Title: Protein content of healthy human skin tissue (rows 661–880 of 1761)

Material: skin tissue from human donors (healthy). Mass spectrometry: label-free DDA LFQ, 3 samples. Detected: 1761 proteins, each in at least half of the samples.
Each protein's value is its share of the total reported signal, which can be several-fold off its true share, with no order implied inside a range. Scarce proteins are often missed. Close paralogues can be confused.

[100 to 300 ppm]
gene_name	protein_name
ABHD14B	Putative protein-lysine deacylase ABHD14B
ACTA1	Actin, alpha skeletal muscle
ACTR1A	Alpha-centractin
AGT	Angiotensinogen
AK1/AK5	Adenylate kinase isoenzyme 1
AK2	Adenylate kinase 2, mitochondrial
ANPEP	Aminopeptidase N
APEX1	DNA repair nuclease/redox regulator APEX1
APRT	Adenine phosphoribosyltransferase
ARG1	Arginase-1
ARL6IP5	PRA1 family protein 3
ARPC1B	Actin-related protein 2/3 complex subunit 1B
ARPC5	Actin-related protein 2/3 complex subunit 5
ATP5MG	ATP synthase F(0) complex subunit g, mitochondrial
CAVIN3	Caveolae-associated protein 3
CDH1	Cadherin-1
COL17A1	Collagen alpha-1(XVII) chain
CORO1C	Coronin-1C
COX6B1	Cytochrome c oxidase subunit 6B1
CRABP2	Cellular retinoic acid-binding protein 2
CRIP2	Cysteine-rich protein 2
CTSB	Cathepsin B
CYFIP1/CYFIP2	Cytoplasmic FMR1-interacting protein 1
DARS1	Aspartate--tRNA ligase, cytoplasmic
DBNL	Drebrin-like protein
DDAH2	Putative hydrolase DDAH2
DLST	Dihydrolipoyllysine-residue succinyltransferase component of 2-oxoglutarate dehydrogenase complex, mitochondrial
EIF2S3/EIF2S3B	Eukaryotic translation initiation factor 2 subunit 3
EPB42	Protein 4.2
FTL	Ferritin light chain
FUBP1	Far upstream element-binding protein 1
GGCT	Gamma-glutamylcyclotransferase
GSTO1	Glutathione S-transferase omega-1
HLA-B	HLA class I histocompatibility antigen, B alpha chain
HLA-DRA	HLA class II histocompatibility antigen, DR alpha chain
HMGB2	High mobility group protein B2
IDE	Insulin-degrading enzyme
IFI16/PYHIN1	Gamma-interferon-inducible protein 16
IPO5/RANBP6	Importin-5
KCTD12/KCTD16/KCTD8	BTB/POZ domain-containing protein KCTD12
KTN1	Kinectin
LAMA4	Laminin subunit alpha-4
LPCAT3	Lysophospholipid acyltransferase 5
MVP	Major vault protein
NNT	NAD(P) transhydrogenase, mitochondrial
ORM2	Alpha-1-acid glycoprotein 2
PAFAH1B1	Platelet-activating factor acetylhydrolase IB subunit beta
PDCD4	Programmed cell death protein 4
PDHA1/PDHA2	Pyruvate dehydrogenase E1 component subunit alpha, somatic form, mitochondrial
PDHB	Pyruvate dehydrogenase E1 component subunit beta, mitochondrial
PGLS	6-phosphogluconolactonase
PGM2	Phosphopentomutase
PIP	Prolactin-inducible protein
PITHD1	PITH domain-containing protein 1
PRPF8	Pre-mRNA-processing-splicing factor 8
PSMC1	26S proteasome regulatory subunit 4
PSMC6	26S proteasome regulatory subunit 10B
PSMD13	26S proteasome non-ATPase regulatory subunit 13
PYCARD	Apoptosis-associated speck-like protein containing a CARD
RPL10/RPL10L	Large ribosomal subunit protein uL16
RPS10/RPS10P5	Small ribosomal subunit protein eS10
RPS11	Small ribosomal subunit protein uS17
RUVBL1	RuvB-like 1
SARS1	Serine--tRNA ligase, cytoplasmic
SCP2	Sterol carrier protein 2
SEPTIN9	Septin-9
SERPINB6	Serpin B6
SERPIND1	Heparin cofactor 2
SNRNP200	U5 small nuclear ribonucleoprotein 200 kDa helicase
SNRPD2	Small nuclear ribonucleoprotein Sm D2
SNX2	Sorting nexin-2
SQOR	Sulfide:quinone oxidoreductase, mitochondrial
SSB	Lupus La protein
STAT3	Signal transducer and activator of transcription 3
TACSTD2	Tumor-associated calcium signal transducer 2
THY1	Thy-1 membrane glycoprotein
TMEM109	Voltage-gated monoatomic cation channel TMEM109
TPD52L2	Tumor protein D54
TPT1/TPT1P8	Translationally-controlled tumor protein
TSN	Translin
TUBB8	Tubulin beta-8 chain
UQCRFS1/UQCRFS1P1	Cytochrome b-c1 complex subunit Rieske, mitochondrial
VAMP3	Vesicle-associated membrane protein 3
VARS1	Valine--tRNA ligase
WARS1	Tryptophan--tRNA ligase, cytoplasmic

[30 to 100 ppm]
symbol	protein
A2ML1	Alpha-2-macroglobulin-like protein 1
AARS1	Alanine--tRNA ligase, cytoplasmic
ACADM	Medium-chain specific acyl-CoA dehydrogenase, mitochondrial
ADD3	Gamma-adducin
AKR1B1	Aldo-keto reductase family 1 member B1
AP2B1	AP-2 complex subunit beta
APEH	Acylamino-acid-releasing enzyme
API5	Apoptosis inhibitor 5
APOC2	Apolipoprotein C-II
ASAH1	Acid ceramidase
ATIC	Bifunctional purine biosynthesis protein ATIC
C1QBP	Complement component 1 Q subcomponent-binding protein, mitochondrial
C1QC	Complement C1q subcomponent subunit C
CALU	Calumenin
CD109	CD109 antigen
CD207	C-type lectin domain family 4 member K
CDC37	Hsp90 co-chaperone Cdc37
CFD	Complement factor D
CMPK1	UMP-CMP kinase
COL5A1/COL11A1	Collagen alpha-1(V) chain
COTL1	Coactosin-like protein
COX7A2	Cytochrome c oxidase subunit 7A2, mitochondrial
CPNE3/CPNE2/CPNE9/…	Copine-3
CSE1L	Exportin-2
DCTN1	Dynactin subunit 1
DDX1	ATP-dependent RNA helicase DDX1
DDX3X/DDX4	ATP-dependent RNA helicase DDX3X
DLAT	Dihydrolipoyllysine-residue acetyltransferase component of pyruvate dehydrogenase complex, mitochondrial
DNM2/DNM1	Dynamin-2
DSG3	Desmoglein-3
DYNLL1	Dynein light chain 1, cytoplasmic
ECI1	Enoyl-CoA delta isomerase 1, mitochondrial
EEA1	Early endosome antigen 1
EIF3I	Eukaryotic translation initiation factor 3 subunit I
EIF3L	Eukaryotic translation initiation factor 3 subunit L
EIF6	Eukaryotic translation initiation factor 6
ELAVL1	ELAV-like protein 1
EMD	Emerin
EPB41L2	Band 4.1-like protein 2
ERH	Enhancer of rudimentary homolog
ERLIN2	Erlin-2
ERP44	Endoplasmic reticulum resident protein 44
ETFB	Electron transfer flavoprotein subunit beta
FBP1	Fructose-1,6-bisphosphatase 1
FERMT2	Fermitin family homolog 2
FERMT3	Fermitin family homolog 3
FLII	Protein flightless-1 homolog
FLNC	Filamin-C
FUS	RNA-binding protein FUS
GATD3	Glutamine amidotransferase-like class 1 domain-containing protein 3, mitochondrial
GPX1	Glutathione peroxidase 1
GPX3	Glutathione peroxidase 3
GRHPR	Glyoxylate reductase/hydroxypyruvate reductase
HIBADH	3-hydroxyisobutyrate dehydrogenase, mitochondrial
HINT1	Adenosine 5'-monophosphoramidase HINT1
HNRNPA0	Heterogeneous nuclear ribonucleoprotein A0
HNRNPDL	Heterogeneous nuclear ribonucleoprotein D-like
HPRT1	Hypoxanthine-guanine phosphoribosyltransferase
HSD17B12	Very-long-chain 3-oxoacyl-CoA reductase
HYOU1	Hypoxia up-regulated protein 1
IGHV4-59/IGHV4-38-2/IGHV4-30-4/…	Immunoglobulin heavy variable 4-59
IGKV3-20	Immunoglobulin kappa variable 3-20
ISOC1	Isochorismatase domain-containing protein 1
ITGA6	Integrin alpha-6
KARS1	Lysine--tRNA ligase
KHDRBS1/KHDRBS3/KHDRBS2	KH domain-containing, RNA-binding, signal transduction-associated protein 1
KIF5B/KIF5A/KIF5C	Kinesin-1 heavy chain
KRT18/KRT35	Keratin, type I cytoskeletal 18
LANCL1	Glutathione S-transferase LANCL1
LMAN1	Protein ERGIC-53
LY6D	Lymphocyte antigen 6D
MACF1	Microtubule-actin cross-linking factor 1, isoforms 1/2/3/4/5
MAT2A/MAT1A	S-adenosylmethionine synthase isoform type-2
MATR3	Matrin-3
MFAP2	Microfibrillar-associated protein 2
MRC1	Macrophage mannose receptor 1
NAGK	N-acetyl-D-glucosamine kinase
NANS	N-acetylneuraminate-9-phosphate synthase
NAP1L1	Nucleosome assembly protein 1-like 1
NAP1L4	Nucleosome assembly protein 1-like 4
NARS1	Asparagine--tRNA ligase, cytoplasmic
NDUFS3	NADH dehydrogenase [ubiquinone] iron-sulfur protein 3, mitochondrial
NID2	Nidogen-2
NME1	Nucleoside diphosphate kinase A
NSF	Vesicle-fusing ATPase
NUTF2	Nuclear transport factor 2
PARP1	Poly [ADP-ribose] polymerase 1
PCBP2	Poly(rC)-binding protein 2
PCYOX1	Prenylcysteine oxidase 1
PFKM	ATP-dependent 6-phosphofructokinase, muscle type
PFKP	ATP-dependent 6-phosphofructokinase, platelet type
PGRMC1	Membrane-associated progesterone receptor component 1
PSMA2	Proteasome subunit alpha type-2
PSMB8	Proteasome subunit beta type-8
PSMC5	26S proteasome regulatory subunit 8
PSMD12	26S proteasome non-ATPase regulatory subunit 12
PSMD3	26S proteasome non-ATPase regulatory subunit 3
PYGL	Glycogen phosphorylase, liver form
QARS1	Glutamine--tRNA ligase
RAB1B/RAB1C	Ras-related protein Rab-1B
RAC1/RAC3	Ras-related C3 botulinum toxin substrate 1
RANBP1/PKIB	Ran-specific GTPase-activating protein
RHOG	Rho-related GTP-binding protein RhoG
RNPEP	Aminopeptidase B
RPL13A/RPL13AP3	Large ribosomal subunit protein uL13
RPL15	Large ribosomal subunit protein eL15
RPL19	Large ribosomal subunit protein eL19
RPL21	Large ribosomal subunit protein eL21
RPL28	Large ribosomal subunit protein eL28
RPL31	Large ribosomal subunit protein eL31
RPL35A	Large ribosomal subunit protein eL33
RPS21	Small ribosomal subunit protein eS21
RPS23	Small ribosomal subunit protein uS12
RPS25	Small ribosomal subunit protein eS25
RPS27	Small ribosomal subunit protein eS27
S100A2	Protein S100-A2
SDC1	Syndecan-1
SEC22B	Vesicle-trafficking protein SEC22b
SERPINF2	Alpha-2-antiplasmin
SF3B3	Splicing factor 3B subunit 3
SLC25A11	Mitochondrial 2-oxoglutarate/malate carrier protein
SLC25A12	Electrogenic aspartate/glutamate antiporter SLC25A12, mitochondrial
SLC2A1	Solute carrier family 2, facilitated glucose transporter member 1
SNCA	Alpha-synuclein
SORD	Sorbitol dehydrogenase
STT3A	Dolichyl-diphosphooligosaccharide--protein glycosyltransferase subunit STT3A
TMED9	Transmembrane emp24 domain-containing protein 9
TMT1A	Thiol S-methyltransferase TMT1A
TPM1	Tropomyosin alpha-1 chain
TTN	Titin
TUBA4A	Tubulin alpha-4A chain
TXNDC5	Thioredoxin domain-containing protein 5
TXNL1	Thioredoxin-like protein 1
U2AF2	Splicing factor U2AF 65 kDa subunit
UBE2L3/UBE2L5	Ubiquitin-conjugating enzyme E2 L3